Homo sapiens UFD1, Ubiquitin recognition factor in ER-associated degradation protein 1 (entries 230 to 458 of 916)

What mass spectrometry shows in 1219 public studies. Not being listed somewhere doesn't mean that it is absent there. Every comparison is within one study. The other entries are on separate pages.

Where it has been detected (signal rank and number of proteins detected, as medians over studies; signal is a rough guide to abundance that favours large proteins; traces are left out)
- SK-N-BE(2)-C cells; rank 1300 of 4700 (1 study)
- midbrain organoids; rank 1300 of 4400 (2 studies, 1200 to 1400)
- SW620 cells; rank 1600 of 6700 (4 studies, 1400 to 1900)
- Huh-7 Lunet cells; rank 1000 of 2700 (1 study)
- liver spheroids; rank 1500 of 5900 (1 study)
- CHME3 cells; rank 1200 of 3800 (1 study)
- U1 cells (Homo sapiens with Human immunodeficiency virus 1); rank 1600 of 6400 (1 study)
- NCI-H838 cells; rank 1100 of 3100 (1 study)
- PC-3 and PC-3M cells; rank 1000 of 2600 (1 study)
- iPSC-derived neuronal cells; rank 1700 of 7600 (1 study)
- pericytes (Homo sapiens with Severe acute respiratory syndrome coronavirus 2); rank 1600 of 6500 (1 study)
- gastric cancer cell lines; rank 1700 of 7500 (1 study)
- skeletal muscle fibers; rank 980 of 2400 (5 studies, 460 to 1500)
- embryoid bodies; rank 1700 of 7200 (1 study)
- heart; rank 1100 of 3100 (4 studies, 1000 to 1200)
- mature monocyte-derived dendritic cells; rank 1200 of 3800 (1 study)
- mature monocyte-derived dendritic cells (Homo sapiens with human herpesvirus 1); rank 1200 of 3800 (1 study)
- MDA-MB-415 cells; rank 1300 of 4000 (1 study)
- RERF-LC-KJ cells; rank 1100 of 3300 (1 study)
- breast; rank 1500 of 5900 (3 studies, 1500 to 2100)
- MEG-01 cells; rank 1700 of 7300 (2 studies, 1200 to 2200)
- NCI-H1650 cells; rank 1200 of 3300 (1 study)
- iPSC-derived cardiomyocyte differentiation culture; rank 1300 of 4400 (1 study)
- regulatory T cells; rank 1100 of 3100 (1 study)
- trophectoderm stem cells; rank 1100 of 3000 (1 study)
- H1299 cells; rank 1700 of 7300 (3 studies, 670 to 2000)
- prefrontal cortex; rank 1900 of 8500 (1 study)
- MDA-MB-231 cells; rank 1400 of 4700 (33 studies, middle half 1000 to 1600)
- oral squamous cell carcinoma; rank 1400 of 4600 (1 study)
- SW480 and SW620 cells; rank 1200 of 3700 (1 study)
- breast cell lines; rank 990 of 2300 (1 study)
- fibroblasts; rank 1500 of 5700 (6 studies, 1100 to 2100)
- pericytes (Homo sapiens with Human immunodeficiency virus 1 with Severe acute respiratory syndrome coronavirus 2); rank 1600 of 6500 (1 study)
- MDA-MB-231-LM2 cells; rank 1500 of 5600 (1 study)
- SK-N-BE(2) cells (Homo sapiens with Human alphaherpesvirus 3); rank 1500 of 5600 (1 study)
- skin fibroblasts; rank 1300 of 4100 (9 studies, middle half 1000 to 1500)
- D283 Med cells; rank 2000 of 9600 (1 study)
- mature monocyte-derived dendritic cells (Homo sapiens with human herpesvirus 2); rank 1300 of 3800 (1 study)
- 1BR3-hTERT cells; rank 1800 of 7400 (1 study)
- MRC-5 cells (Homo sapiens with Simian adenovirus Y25 with Severe acute respiratory syndrome coronavirus 2); rank 1600 of 5900 (1 study)
- glioblastoma cells; rank 1500 of 5400 (4 studies, 660 to 2300)
- stem cell-derived cerebral organoids; rank 1500 of 5600 (1 study)
- SK-BR-3 cells; rank 1500 of 5600 (3 studies, 730 to 1700)
- vertebra; rank 1600 of 5700 (1 study)
- HEK293 cells; rank 1600 of 6000 (46 studies, middle half 1200 to 1800)
- bronchial epithelial cells (Homo sapiens with Severe acute respiratory syndrome-related coronavirus); rank 1500 of 5400 (1 study)
- HaCaT cells; rank 1400 of 4900 (6 studies, 1200 to 3000)
- metastatic pancreatic ductal adenocarcinoma tumor; rank 1700 of 7000 (1 study)
- A549-hACE2 cells (Homo sapiens with Severe acute respiratory syndrome coronavirus 2); rank 1700 of 6700 (1 study)
- Hep3B2.1-7 cells; rank 1700 of 6600 (1 study)
- type 1 skeletal muscle fibers; rank 900 of 1900 (1 study)
- embryonic stem cells; rank 1800 of 7100 (6 studies, 840 to 2300)
- leukemic stem/progenitor cells; rank 1800 of 7800 (1 study)
- HEK293T cells; rank 1600 of 5600 (38 studies, middle half 1200 to 1800)
- iPSC-derived macrophages; rank 1400 of 4500 (4 studies, 750 to 1900)
- HAP1 cells; rank 1800 of 7000 (12 studies, middle half 1300 to 2200)
- ECRF24 cells; rank 1200 of 3300 (1 study)
- LUHMES cells; rank 1400 of 4700 (2 studies, 1300 to 1600)
- bone marrow mesenchymal stromal cells; rank 1500 of 4800 (2 studies, 1200 to 1700)
- aortic valve; rank 1300 of 3800 (1 study)
- cerebral cortex; rank 1600 of 5500 (4 studies, 1100 to 1700)
- H4 neuroglioma cells; rank 1200 of 3500 (1 study)
- pelvis bone marrow; rank 1600 of 5500 (1 study)
- SW1463 cells; rank 2000 of 8600 (1 study)
- mesenchymal stem cells; rank 1700 of 6800 (3 studies, 1400 to 1900)
- CHP-212 cells; rank 920 of 1900 (1 study)
- AML blasts; rank 1600 of 5800 (2 studies, 1200 to 2000)
- ABC-1 cells; rank 1200 of 3300 (1 study)
- brain; rank 1400 of 4700 (5 studies, 1200 to 2100)
- HEK293T cells (Homo sapiens with Severe acute respiratory syndrome coronavirus 2); rank 1500 of 5200 (1 study)
- ovarian tumor; rank 1800 of 7300 (3 studies, 1200 to 2400)
- 22Rv1 cells; rank 1500 of 5100 (8 studies, middle half 1400 to 1800)
- HFE cells; rank 870 of 1700 (1 study)
- astrocytes; rank 1300 of 4000 (3 studies, 1200 to 1800)
- DKFZ-BT66 cells; rank 1600 of 5700 (1 study)
- Mast97 cells; rank 2000 of 8700 (1 study)
- rectal cancer; rank 1300 of 4000 (1 study)
- THP-1 cells; rank 1500 of 5000 (16 studies, middle half 1300 to 2100)
- A549-hACE2 cells; rank 1700 of 6700 (1 study)
- MV4-11 cells; rank 1700 of 6300 (6 studies, 1200 to 3300)
- conventional CD4+ T cells; rank 1200 of 3000 (1 study)
- jejunal enteroids; rank 1800 of 6700 (1 study)
- RD cells (Homo sapiens with Enterovirus A71); rank 1100 of 2600 (1 study)
- AsPC-1 cells; rank 1600 of 5300 (2 studies, 1400 to 1800)
- HK-2 cells; rank 1500 of 4600 (2 studies, 950 to 2000)
- HSC-6 cells; rank 1200 of 3200 (1 study)
- Caki-2 cells; rank 1200 of 3300 (1 study)
- KM12L4a cells; rank 1600 of 5600 (1 study)
- WPMY-1 cells; rank 1200 of 3100 (1 study)
- Caki-1 cells; rank 1000 of 2200 (3 studies, 700 to 1200)
- luminal progenitor cells; rank 1700 of 5800 (1 study)
- myoblasts; rank 1300 of 3400 (1 study)
- bronchial epithelial cells (Homo sapiens with Severe acute respiratory syndrome coronavirus 2); rank 1600 of 5400 (1 study)
- A549 cells (Homo sapiens with Influenza B virus); rank 1600 of 5300 (1 study)
- MFM223 and MDA-MB-231 cells; rank 1800 of 6900 (1 study)
- HFFF-TERT fibroblasts (Homo sapiens with Vaccinia virus); rank 1800 of 6900 (2 studies, 1200 to 2400)
- Ramos cells; rank 1600 of 5500 (4 studies, 1100 to 2100)
- Huh7 cells (Homo sapiens with SARS coronavirus); rank 1800 of 6500 (1 study)
- H4 cells; rank 1600 of 5100 (1 study)
- hTERT-BJ-5ta fibroblasts; rank 1100 of 2300 (1 study)
- subcutaneous adipose tissue; rank 1500 of 4800 (2 studies, 1500 to 1600)
- chronic lymphocytic leukemia cells; rank 1400 of 3800 (3 studies, 1200 to 1700)
- hepatic progenitor cells; rank 1300 of 3400 (1 study)
- Ewing sarcoma cells; rank 1900 of 7300 (1 study)
- organotypic epidermis; rank 1800 of 6700 (1 study)
- breast tumor; rank 1400 of 4100 (7 studies, 1200 to 1800)
- occipital cortex; rank 1400 of 3800 (1 study)
- mobilized peripheral blood CD34+ cells; rank 2000 of 8300 (1 study)
- monocyte-derived mature dendritic cells; rank 1400 of 3900 (1 study)
- triple-negative breast cancer cells; rank 1100 of 2300 (1 study)
- valve interstitial cells; rank 1900 of 7600 (1 study)
- myocardium; rank 1700 of 6000 (1 study)
- 293T cells (Homo sapiens with Severe acute respiratory syndrome coronavirus 2); rank 1900 of 7600 (1 study)
- monocyte-derived mature dendritic cells (Homo sapiens with Human alphaherpesvirus 2); rank 1400 of 3900 (1 study)
- monocyte-derived mature dendritic cells (Homo sapiens with Human alphaherpesvirus 1); rank 1400 of 3900 (1 study)
- HD-MB03 cells; rank 1500 of 4300 (2 studies, 1100 to 1900)
- UPMD2 cells; rank 1300 of 3200 (1 study)
- A549-ACE2 cells (Homo sapiens with Severe acute respiratory syndrome-related coronavirus); rank 1700 of 5700 (1 study)
- blood platelets; rank 1100 of 2600 (4 studies, 520 to 1800)
- microglia; rank 1900 of 7200 (1 study)
- GSC456 glioblastoma stem cells; rank 1900 of 7000 (1 study)
- A549-ACE2 cells (Homo sapiens with Severe acute respiratory syndrome coronavirus 2); rank 1700 of 5700 (3 studies, 1700 to 2000)
- medulla oblongata; rank 1200 of 2900 (1 study)
- Calu-3 cells; rank 2000 of 7400 (2 studies, 1300 to 2600)
- melanoma tumor; rank 1200 of 2700 (1 study)
- tear fluid; rank 1300 of 3100 (4 studies, 940 to 1500)
- TT cells; rank 2000 of 8100 (1 study)
- bronchial epithelial cells; rank 1700 of 5500 (1 study)
- HFE145 cells; rank 1100 of 2400 (1 study)
- pelvis; rank 1700 of 5400 (1 study)
- kidney tubular epithelial cells; rank 2200 of 9200 (1 study)
- GAMG cells; rank 1900 of 7000 (2 studies, 1500 to 2300)
- myoblasts (Homo sapiens with Zika virus); rank 1300 of 3300 (1 study)
- HFFF-TERT fibroblasts; rank 1900 of 6900 (2 studies, 1200 to 2600)
- KCNR cells; rank 2100 of 8700 (1 study)
- LS1034 cells; rank 2000 of 7900 (1 study)
- Ishikawa cells; rank 1700 of 5400 (2 studies, 1400 to 1900)
- iPSC-derived myoblasts; rank 1700 of 5700 (1 study)
- sperm; rank 1300 of 3300 (8 studies, middle half 1000 to 2100)
- adipocytes; rank 1400 of 3700 (2 studies, 1100 to 1700)
- left atrium; rank 1700 of 5300 (1 study)
- RT-112 cells; rank 1200 of 2600 (1 study)
- KM12SM cells; rank 1900 of 6700 (1 study)
- OVSAHO cells; rank 1600 of 5000 (1 study)
- A549-ACE2 cells; rank 1700 of 5700 (3 studies, 1700 to 2000)
- LM3 cells; rank 1700 of 5300 (1 study)
- SNU-423 cells; rank 1900 of 6600 (1 study)
- pancreatic stellate cells; rank 1500 of 4200 (1 study)
- BE(2)-C cells; rank 1700 of 5400 (2 studies, 1200 to 2200)
- podocytes; rank 1200 of 2700 (2 studies, 850 to 1600)
- RMG-1 cells; rank 1200 of 2500 (1 study)
- intestinal epithelial cell monolayers; rank 1700 of 5500 (1 study)
- A549 cells (Homo sapiens with Human adenovirus C serotype 5); rank 1800 of 5600 (1 study)
- cancer cell lines; rank 2000 of 6900 (2 studies, 1300 to 2600)
- ovarian carcinoma; rank 1600 of 4400 (1 study)
- iPSC-derived astrocytes; rank 1900 of 6800 (4 studies, 800 to 3500)
- HUVEC-CS cells; rank 1800 of 5900 (1 study)
- brain organoids (Homo sapiens with Oropouche virus); rank 1700 of 5200 (1 study)
- MO3.13 cells; rank 1200 of 2400 (2 studies, 1100 to 1200)
- LS174T cells; rank 1600 of 4700 (2 studies, 1200 to 2100)
- SET-2 cells; rank 1800 of 5900 (1 study)
- colon organoids; rank 1700 of 5400 (2 studies, 1400 to 2000)
- DKFZ-BT40 cells; rank 1800 of 5600 (1 study)
- hepatocyte-like cells; rank 1400 of 3300 (1 study)
- cultured breast cell line; rank 2000 of 6900 (1 study)
- lung; rank 1600 of 4700 (7 studies, 1100 to 2900)
- synovial fibroblasts; rank 1800 of 6000 (1 study)
- naive T cells; rank 1800 of 5400 (1 study)
- blood neutrophils; rank 1500 of 3800 (9 studies, middle half 1100 to 1700)
- PANC-1 and stellate cell co-culture; rank 1100 of 2200 (1 study)
- iPSC-derived cortical neurons; rank 1800 of 5500 (2 studies, 1500 to 2000)
- VCaP cells; rank 1900 of 6300 (2 studies, 1400 to 2400)
- OVCAR-3 cells; rank 2200 of 8700 (2 studies, 1200 to 3200)
- right atrium; rank 1700 of 5200 (2 studies, 1700 to 1800)
- differentiated neural progenitor cells; rank 1900 of 5900 (1 study)
- HT-1080 cells; rank 1700 of 5000 (5 studies, 950 to 2300)
- H460 cells; rank 1700 of 4800 (2 studies, 1600 to 1700)
- NUGC cells; rank 1100 of 2200 (1 study)
- HL-60 cells; rank 1800 of 5400 (5 studies, 1300 to 3300)
- MOLM-13 cells; rank 1900 of 5800 (3 studies, 1500 to 3000)
- lung adenocarcinoma cells; rank 2000 of 7100 (2 studies, 1500 to 2600)
- blastocyst; rank 1800 of 5800 (1 study)
- IGROV1 cells; rank 1800 of 5200 (1 study)
- olfactory bulb; rank 1400 of 3300 (1 study)
- epidermis; rank 1100 of 2100 (2 studies, 960 to 1300)
- colon goblet cells; rank 2000 of 6800 (1 study)
- SU.86.86 cells; rank 2200 of 7900 (1 study)
- colorectal adenoma; rank 1800 of 5200 (2 studies, 1300 to 2200)
- foreskin fibroblasts; rank 1800 of 5100 (2 studies, 1600 to 1900)
- CD34+ hematopoietic stem/progenitor cells; rank 2000 of 7000 (1 study)
- cytotrophoblast progenitor cells; rank 1300 of 2900 (1 study)
- type 2 skeletal muscle fibers; rank 1100 of 1900 (1 study)
- olfactory neuroepithelial cells; rank 1300 of 2900 (1 study)
- ovarian clear cell carcinoma cells; rank 1900 of 6100 (1 study)
- keratinocytes; rank 1600 of 4100 (6 studies, 660 to 2100)
- N/TERT-1 keratinocytes; rank 2100 of 6900 (1 study)
- endometrium; rank 1600 of 4000 (1 study)
- LM2 cells; rank 2100 of 7400 (1 study)
- SUP-T1 cells; rank 1300 of 2700 (2 studies, 1100 to 1500)
- enteroids; rank 2000 of 6300 (1 study)
- SW1990 cells; rank 2100 of 7000 (1 study)
- cardiac organoids; rank 1800 of 5200 (2 studies, 1400 to 2300)
- CD3+ T cells; rank 1400 of 3100 (1 study)
- GP2d cells; rank 2000 of 6200 (1 study)
- HPB-ALL cells; rank 1400 of 3200 (1 study)
- pancreatic islets; rank 1700 of 4700 (3 studies, 1500 to 3000)
- bone marrow mesenchymal progenitor cells; rank 1500 of 3500 (1 study)
- NT2-D1 cells; rank 1700 of 4800 (1 study)
- iPSC-derived cardiomyocytes; rank 1700 of 4600 (8 studies, middle half 1700 to 2200)
- JSQ-3 cells; rank 1400 of 3300 (1 study)
- Mono-Mac-6 cells; rank 1900 of 6000 (1 study)
- OCI-Ly1 cells; rank 2200 of 7900 (1 study)
- low-grade serous ovarian carcinoma cell lines; rank 1900 of 5500 (1 study)
- urine; rank 1100 of 2000 (1 study)
- pancreas; rank 2000 of 6200 (3 studies, 110 to 2100)
- glioblastoma stem cells; rank 1400 of 2900 (2 studies)
- pluripotent stem cell-derived neurons; rank 1600 of 4100 (1 study)
- MCF10A cells; rank 1700 of 4500 (10 studies, middle half 1500 to 1900)
- kidney; rank 1500 of 3600 (4 studies, 1300 to 1700)
- iPSC-derived neural cells; rank 2300 of 8300 (1 study)
- temporal lobe; rank 1600 of 3800 (1 study)
- THP-1 macrophages; rank 1800 of 4900 (7 studies, 1400 to 2400)
- HCT-15 cells; rank 1900 of 5900 (2 studies, 1700 to 2200)
- astrocytes (Homo sapiens with Severe acute respiratory syndrome coronavirus 2); rank 1900 of 5600 (1 study)
- LOUCY cells; rank 1500 of 3600 (1 study)
- 786-O cells; rank 1200 of 2200 (1 study)
- PEO1 cells; rank 2000 of 6300 (1 study)
- iPSC-derived astrocytes (Homo sapiens with JC polyomavirus); rank 2200 of 7600 (1 study)
- JeKo-1 cells; rank 1900 of 5500 (1 study)